Ankyrin repeat and BTB/POZ domain-containing protein 1 (Abtb1), Mus musculus

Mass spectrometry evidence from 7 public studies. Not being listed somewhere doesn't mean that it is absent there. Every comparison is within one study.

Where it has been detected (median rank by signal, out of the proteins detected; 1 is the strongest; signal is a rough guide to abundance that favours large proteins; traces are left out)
cerebrospinal fluid [rank 880 of 2200 (1 study)]
activated CD4+ T cells [rank 2400 of 4600 (2 studies, 2300 to 2400)]
heart [rank 2800 of 5300 (2 studies, 1600 to 4000)]
pelvis [rank 3800 of 6100 (1 study)]
forearm bone [rank 4400 of 6400 (1 study)]

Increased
hearts of adult C57BL/6J mice; Alpk3 W1538X mutant (control AAV9) vs wild type: 1.8× (n=5)

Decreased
cerebrospinal fluid of 3-month-old C57BL/6J mice; pexidartinib (PLX3397) microglia depletion vs untreated control: 1.7× (n=9)

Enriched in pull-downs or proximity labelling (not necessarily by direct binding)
affinity pull-downs from cultured mouse cells; wild-type bait pull-down vs control pull-down: quantified only in wild-type bait (n=3)